== Mus musculus Eipr1 (EARP and GARP complex-interacting protein 1) ==

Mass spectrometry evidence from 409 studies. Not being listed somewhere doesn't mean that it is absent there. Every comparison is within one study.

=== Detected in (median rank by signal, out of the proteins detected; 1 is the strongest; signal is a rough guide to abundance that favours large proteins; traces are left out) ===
- forebrain excitatory neurons — no. 900 of 4700 (1 study)
- hippocampal neurons — no. 1600 of 7300 (2 studies, 1500 to 1600)
- pancreatic islets — no. 1700 of 8400 (3 studies, 1300 to 2200)
- dorsal root ganglion — no. 1700 of 7900 (3 studies, 1700 to 3300)
- cortex — no. 1400 of 4200 (3 studies, 1300 to 1800)
- lung adenocarcinoma cells — no. 1600 of 5500 (1 study)
- dentate gyrus — no. 1500 of 4700 (1 study)
- large intestine — no. 1900 of 7300 (1 study)
- small cell lung cancer cells — no. 1700 of 5700 (1 study)
- hypothalamus — no. 1800 of 6200 (6 studies, 800 to 2400)
- gonadal adipose tissue — no. 1900 of 6400 (1 study)
- olfactory bulb — no. 1500 of 3600 (3 studies, 1200 to 1800)
- cultured microglia — no. 2100 of 7000 (1 study)
- frontal cortex — no. 1800 of 5400 (2 studies, 1300 to 2300)
- cerebral cortex — no. 2000 of 6300 (11 studies, middle half 1700 to 2200)
- prefrontal cortex — no. 1900 of 5600 (4 studies, 1600 to 2400)
- NSC-34 cells — no. 2000 of 6300 (1 study)
- spermatocytes — no. 2200 of 7000 (1 study)
- IMG microglial cells — no. 2400 of 7700 (2 studies, 2100 to 2700)
- hippocampus — no. 1800 of 4500 (37 studies, middle half 1600 to 2200)
- nucleus accumbens — no. 2000 of 5400 (1 study)
- oocytes — no. 1700 of 3700 (3 studies, 1600 to 2100)
- corpus callosum — no. 2000 of 5100 (2 studies, 1900 to 2100)
- CGR8 cells — no. 2100 of 6000 (1 study)
- lens fiber cells — no. 1300 of 2300 (1 study)
- urine — no. 1200 of 2000 (1 study)
- podocytes — no. 2400 of 7400 (1 study)
- peritoneal macrophages — no. 2300 of 6800 (1 study)
- brain — no. 2100 of 5300 (40 studies, middle half 1700 to 2400)
- N9 microglia — no. 2300 of 6300 (1 study)
- splenic red pulp macrophages — no. 2300 of 6400 (1 study)
- primary neurons — no. 2800 of 9200 (1 study)
- sciatic nerve — no. 2400 of 6700 (4 studies, 2100 to 3400)
- striatum — no. 2200 of 5700 (7 studies, 1500 to 2700)
- thalamus — no. 2800 of 8800 (1 study)
- cancer-associated fibroblasts — no. 2200 of 5500 (1 study)
- motor cortex — no. 1400 of 2100 (1 study)
- bone marrow-derived macrophages — no. 2400 of 6300 (5 studies, 1900 to 4100)
- MutuDC cells — no. 2400 of 6400 (1 study)
- reticulocytes — no. 1300 of 1900 (1 study)
- cortico-hippocampal neurons — no. 1900 of 3800 (1 study)
- spinal cord macrophages — no. 2800 of 8400 (1 study)
- immortalized bone marrow-derived macrophages — no. 2200 of 5100 (3 studies, 1900 to 2900)
- Hoxb8-derived macrophages — no. 2200 of 5100 (2 studies, 2200 to 2300)
- embryo head — no. 2700 of 7400 (1 study)
- medial prefrontal cortex — no. 1500 of 2400 (1 study)
- cerebellum — no. 2500 of 6300 (6 studies, 1900 to 3800)
- cortical astrocytes — no. 2600 of 6500 (1 study)
- AML cells — no. 2400 of 5600 (1 study)
- inhibitory forebrain neurons — no. 2000 of 3800 (1 study)
- cultured hippocampal neurons — no. 2200 of 4400 (1 study)
- B cells — no. 2700 of 6800 (2 studies, 2400 to 2900)
- cortical neurons — no. 2500 of 5800 (6 studies, 1600 to 4300)
- brain endothelial cells — no. 2800 of 7200 (1 study)
- neuroblastoma tumor — no. 3000 of 8200 (2 studies, 2600 to 3300)
- cortical cultures (Mus musculus with Human alphaherpesvirus 1) — no. 2100 of 4100 (1 study)
- bone marrow — no. 2900 of 7600 (2 studies, 1700 to 4100)
- liver-recruited macrophages — no. 2300 of 4600 (1 study)
- subcutaneous adipose tissue — no. 3100 of 8700 (1 study)
- CD4+ T cells — no. 2800 of 7100 (7 studies, 2100 to 3800)
- B16 cells — no. 2600 of 5600 (1 study)
- cortical neurons (Mus musculus with West Nile virus) — no. 2400 of 4800 (1 study)
- round spermatids — no. 2700 of 6100 (2 studies, 2600 to 2800)
- retina — no. 2500 of 5400 (6 studies, 2000 to 4700)
- astrocytes — no. 2800 of 6800 (2 studies, 2300 to 3400)
- T cells — no. 2700 of 6100 (3 studies, 2500 to 3800)
- kidney glomerulus — no. 3200 of 8800 (1 study)
- BV-2 cells — no. 2700 of 6200 (3 studies, 2000 to 3400)
- nucleus pulposus — no. 2300 of 4300 (1 study)
- tenocytes — no. 2700 of 6200 (1 study)
- visceral adipose tissue — no. 3300 of 8700 (1 study)
- skin fibroblasts — no. 2600 of 5400 (1 study)
- midbrain — no. 2500 of 5100 (1 study)
- preMegE bone marrow progenitors — no. 2300 of 4200 (1 study)
- activated splenocytes — no. 2500 of 5000 (1 study)
- Ba/F3 cells — no. 2600 of 5300 (2 studies, 2200 to 3000)
- cortical cultures — no. 2300 of 4200 (1 study)
- spinal cord neural stem cells — no. 2600 of 5400 (1 study)
- C2C12 cells — no. 2800 of 6100 (2 studies, 2200 to 3300)
- quadriceps muscle — no. 2300 of 4000 (1 study)
- brainstem — no. 2500 of 5000 (2 studies, 1900 to 3100)
- testis — no. 3100 of 7200 (5 studies, 2700 to 4500)
- femur — no. 2900 of 6200 (1 study)
- intestinal epithelial cells — no. 3100 of 7300 (1 study)
- epididymal white adipose tissue — no. 3000 of 6700 (2 studies, 2800 to 3300)
- embryonic stem cells — no. 2700 of 5600 (15 studies, middle half 2500 to 3400)
- iKras PDAC cells — no. 2600 of 5100 (1 study)
- embryo — no. 2700 of 5400 (2 studies, 1900 to 3500)
- cytotoxic T cells — no. 3000 of 6700 (4 studies, 2800 to 3900)
- forebrain — no. 3200 of 7600 (1 study)
- retinal progenitor cells — no. 2600 of 4700 (1 study)
- small intestine — no. 2900 of 6000 (2 studies, 2300 to 3500)
- fibroblasts — no. 3300 of 7900 (1 study)
- subcutaneous white adipose tissue — no. 2900 of 6100 (3 studies, 1900 to 3600)
- lung neutrophils — no. 2400 of 4000 (2 studies, 2200 to 2500)
- spinal cord — no. 2700 of 5300 (2 studies, 2100 to 3400)
- spermatogonia — no. 3200 of 7300 (1 study)
- blood progenitor cells — no. 3500 of 8300 (1 study)
- Th2 cells — no. 3200 of 7200 (2 studies, 2400 to 4100)
- paw skin — no. 3200 of 6900 (2 studies, 2400 to 4000)
- alveolar macrophages — no. 2400 of 4000 (1 study)
- spleen T cells — no. 2200 of 3300 (1 study)
- pelvis — no. 3000 of 6100 (1 study)
- morula — no. 2500 of 4300 (2 studies, 1600 to 3400)
- glomeruli — no. 3800 of 9700 (1 study)
- lens — no. 2200 of 3200 (1 study)
- RAW264.7 cells — no. 2800 of 5300 (3 studies, 2500 to 3100)
- kidney — no. 2900 of 5800 (15 studies, middle half 2700 to 3400)
- preosteoclasts — no. 2900 of 5600 (1 study)
- liver sinusoidal endothelial cells — no. 3100 of 6500 (1 study)
- spleen — no. 3500 of 7800 (8 studies, middle half 2900 to 3800)
- calvarial osteoblasts — no. 2700 of 4800 (1 study)
- sublingual gland — no. 2500 of 3900 (1 study)
- alveolar type 2 cells — no. 2400 of 3700 (1 study)
- embryonic fibroblasts — no. 3300 of 6900 (12 studies, middle half 2900 to 4000)
- NIH-3T3 cells — no. 3300 of 6800 (2 studies, 2700 to 3800)
- preCFU-E bone marrow progenitors — no. 2700 of 4400 (1 study)
- pancreas — no. 3400 of 7400 (2 studies, 3300 to 3500)
- pericytes — no. 2800 of 5000 (1 study)
- lymph node T cells — no. 3300 of 7000 (1 study)
- microglia — no. 3100 of 6100 (8 studies, middle half 2900 to 3300)
- activated B cells — no. 3500 of 7800 (2 studies, 3300 to 3800)
- MIN6 cells — no. 3000 of 5600 (2 studies, 1800 to 4200)
- MII oocytes — no. 2900 of 5200 (2 studies, 2800 to 3000)
- forearm bone — no. 3200 of 6400 (1 study)
- CD8+ T cells — no. 3300 of 6800 (9 studies, middle half 3000 to 3800)
- hippocampal CA pyramidal cell layer — no. 2500 of 3800 (1 study)
- gonadal white adipocytes — no. 3600 of 7600 (1 study)
- NCU10K cells — no. 2500 of 3600 (1 study)
- submandibular gland — no. 2500 of 3900 (1 study)
- B16-F10 cells — no. 3500 of 7400 (1 study)
- naive CD4+ T cells — no. 2800 of 4500 (1 study)
- pancreatic epithelial cells — no. 3000 of 5400 (1 study)
- hepatocytes — no. 3600 of 7600 (3 studies, 2700 to 5100)
- dentate gyrus granule cell layer — no. 2500 of 3700 (1 study)
- natural killer cells — no. 2800 of 4600 (2 studies, 2600 to 3000)
- hepatoma cells — no. 3800 of 8600 (1 study)
- naive CD8+ T cells — no. 2900 of 4700 (2 studies, 2300 to 3400)
- kidney tubules — no. 3200 of 6100 (2 studies, 2800 to 3700)
- thoracic aorta — no. 3700 of 7900 (1 study)
- peritoneal mast cells — no. 2900 of 4700 (1 study)
- pancreatic cancer organoids — no. 3000 of 5100 (1 study)
- posterior presomitic mesoderm — no. 3600 of 7400 (1 study)
- thymus — no. 3800 of 7800 (3 studies, 1900 to 3900)
- MEF cells — no. 3100 of 5100 (1 study)
- Neuro-2a cells — no. 3700 of 7200 (2 studies, 3500 to 3800)
- liver — no. 3300 of 6000 (34 studies, middle half 2900 to 3700)
- mIMCD-3 cells — no. 3100 of 5100 (2 studies, 3000 to 3100)
- bone marrow neutrophils — no. 2800 of 4200 (1 study)
- marginal zone B cells — no. 3000 of 4900 (1 study)
- bone marrow pro/pre-B cells — no. 2800 of 4200 (1 study)
- splenic marginal zone B cells — no. 3100 of 4900 (1 study)
- neural retina — no. 3400 of 6200 (2 studies, 3100 to 3800)
- anterior presomitic mesoderm — no. 3800 of 7500 (1 study)
- pancreatic cancer cells — no. 3700 of 7100 (1 study)
- late 2-cell embryo — no. 3200 of 5200 (2 studies, 2800 to 3600)
- peritoneal exudate cells — no. 3000 of 4700 (1 study)
- glomerulus — no. 3800 of 7200 (2 studies, 2700 to 4800)
- macrophages — no. 3300 of 5500 (2 studies, 3200 to 3400)
- MH22a cells — no. 3500 of 6300 (1 study)
- primary hepatocytes — no. 3100 of 4900 (2 studies, 3100 to 3200)
- spleen B cells — no. 3400 of 5900 (2 studies, 3100 to 3800)
- LM3 cells — no. 3400 of 5800 (1 study)
- primary myoblasts — no. 3500 of 6000 (1 study)
- lung — no. 3800 of 7000 (9 studies, middle half 3000 to 3900)
- BMA3.1A7 cells — no. 3400 of 5500 (1 study)
- head — no. 3500 of 5800 (1 study)
- colon epithelial cells — no. 3500 of 5800 (4 studies, 3000 to 3800)
- stomach — no. 4000 of 7700 (3 studies, 2500 to 4800)
- γδT17 cells — no. 3600 of 6100 (1 study)
- brown adipose tissue — no. 3500 of 5600 (6 studies, 2900 to 4000)
- mast cells — no. 3800 of 6600 (1 study)
- bEnd.3 cells — no. 3400 of 5300 (2 studies, 3300 to 3500)
- adipose tissue — no. 3800 of 6500 (1 study)
- ovary — no. 3900 of 6900 (2 studies, 3600 to 4200)
- aorta — no. 3300 of 4800 (1 study)
- gastruloids — no. 3300 of 5000 (1 study)
- heart — no. 3500 of 5500 (7 studies, 2200 to 4500)
- spinal cord stem cell cultures — no. 3300 of 4900 (1 study)
- muscle stem cells — no. 3900 of 6900 (1 study)
- Th17 cells — no. 3800 of 6000 (1 study)
- Hepa 1-6 cells — no. 4300 of 7800 (1 study)
- J774A.1 cells — no. 3800 of 5900 (1 study)
- hematopoietic progenitor cells — no. 4000 of 6600 (1 study)
- somites — no. 4300 of 7500 (1 study)
- intestine — no. 4400 of 7800 (2 studies, 3900 to 4900)
- heart left ventricle — no. 3600 of 5100 (1 study)
- pluripotent stem cells — no. 4400 of 7000 (1 study)
- colon — no. 5200 of 8800 (3 studies, 2600 to 5700)

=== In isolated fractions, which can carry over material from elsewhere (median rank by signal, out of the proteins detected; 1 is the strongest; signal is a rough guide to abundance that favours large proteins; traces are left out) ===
- kidney, nuclear extract — no. 1300 of 7200 (1 study)
- hippocampus, cytosol — no. 1400 of 7800 (1 study)
- cerebral cortex, cytosol — no. 1600 of 8200 (1 study)
- cortical neuron neurites, neurites — no. 1300 of 4500 (1 study)
- cerebral cortex, synaptosomes — no. 1700 of 8100 (1 study)
- hippocampus, synaptosomes — no. 1800 of 8100 (1 study)
- cortical neuron soma, soma — no. 1700 of 5800 (1 study)
- C2C12 cells, cytoplasm — no. 1900 of 6900 (1 study)
- bone marrow, cytoplasm — no. 2000 of 7300 (1 study)
- brain microvessels, microvascular fragments — no. 2300 of 9100 (1 study)
- lung, nuclear extract — no. 2000 of 7400 (1 study)

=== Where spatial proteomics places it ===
- cytoplasm (UniProt gives Golgi) — liver

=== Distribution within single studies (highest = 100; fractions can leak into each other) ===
- brain 100, kidney 66, liver 52
- cultured microglia 100, BV-2 cells 97, microglia 42
- brain 100, kidney 71, liver 55
- brain 100, spleen 58, large intestine 58, bone marrow 56, down to skeletal muscle 25
- dorsal root ganglion 100, dorsal spinal cord 97, sciatic nerve 77, paw skin 25
- fractions of neural stem cells: cytosol 100, whole 55, nucleus 28
- fractions of 4T1 cells: 2800 g pellet 100, blebbisomes 53, large extracellular vesicles 48, small extracellular vesicles 33

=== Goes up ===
- MYCi361 vs untreated, both activated — primary B cells from mouse lymph nodes — 1.6x (n=3)
- day 3 vs day 0 of reprogramming, CYLD-deficient — mouse embryonic fibroblasts and early iPSC colonies during reprogramming with Yamanaka factors — 1.7x (n=3)
- Lonp1 siRNA knockdown (48 h) vs non-targeting siRNA — immortalized mouse embryonic fibroblasts — quantified only in LONP1 KD (n=3)
- heterozygous Chchd10 mutant knock-in vs wild type — heart tissue of mice — 1.7x (n=4)
- high-fat diet-induced obesity vs chow-fed control — inguinal white adipose tissue of adult male C57BL/6J mice — 1.9x (n=5)
- differentiated (Wnt inhibition, IWP-2) vs crypt-like (Wnt stimulation, CHIR99021) — mini-gut organoids grown in Matrigel from mouse Lgr5+ intestinal stem cells — 1.5x (n=3)
- hepatocyte Tsc1 knockout with RagA GTP vs wild type — livers of adult female mice after 24 h fasting — 1.3x (n=4)
- obese-mouse adipocyte EVs (ultracentrifugation) vs vehicle — SILAC heavy-labelled mouse MIN6 insulinoma cells — 1.7x (n=4)
- DMXAA (4 h) vs DMSO — serum-free conditioned medium of mouse RAW264.7 macrophage cells — 2.2x (n=3)

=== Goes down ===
- Ant2 knockout vs wild type — CD8 T cells from spleen of mice — quantified only in Wild type (n=5)
- CYLD-deficient vs wild-type, day 4 of reprogramming — mouse embryonic fibroblasts and early iPSC colonies during reprogramming with Yamanaka factors — 1.9x (n=3)
- wild-type Citrobacter rodentium infection vs uninfected — intestinal epithelial cells isolated from the colon of mice — 1.7x (n=2)
- 24 h 2D culture of primary hepatocytes vs whole liver — primary hepatocytes isolated from liver of adult male C57BL/6NTac mice and 2D-cultured vs liver of adult male C57BL/6NTac mice — 1.7x (n=8)
- Ube2h conditional knockout (Vav1-Cre) vs wild type — sorted blood reticulocytes of mice — 1.4x (n=3)
- Maea conditional knockout (Vav1-Cre) vs wild type — sorted blood reticulocytes of mice — 1.5x (n=2)
- zygotene vs leptotene spermatocytes — sorted male germ cells from mouse testis — 1.5x (n=3)

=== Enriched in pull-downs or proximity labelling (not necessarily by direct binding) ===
- wild-type Cplx4 peptide pull-down vs SNARE-binding-deficient mutant Cplx4 peptide pull-down — Cplx4 peptide affinity purifications from detergent extracts of adult mouse retina — 13x (n=6, technical repeats)
- Anxa1-Cre APEX2 pull-down vs Cre-negative control, Lrrk2 G2019S vehicle — streptavidin pull-downs of APEX2-biotinylated proteins from the substantia nigra pars compacta of adult mice with Anxa1-Cre-targeted dopamine neurons — quantified only in G2019S vehicle (n=3)

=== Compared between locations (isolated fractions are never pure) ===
- brain capillary fraction vs whole brain lysate — Mus musculus — 2.3x lower (n=4)
- isolated brain endothelial cells vs full brain tissue — Mus musculus — 3.3x lower (n=4)
- cerebellum vs frontal cortex — Mus musculus — 2x lower (n=8)
- kidney vs brain — Mus musculus — 1.5x lower (n=2)
- kidney vs brain — Mus musculus — 1.4x lower (n=2)
- kidney vs liver, ZT4 — Mus musculus nuclear extract — 3.1x higher (n=3)
- kidney vs liver, ZT7 — Mus musculus nuclear extract — 1.6x higher (n=3)
- liver vs brain — Mus musculus — 1.9x lower (n=2)
- liver vs brain — Mus musculus — 1.8x lower (n=2)
- nucleus vs cytosol — mouse neural stem cells — 3x lower (n=4)
- pDC vs cDC1 — Mus musculus — quantified only in pDC (n=4)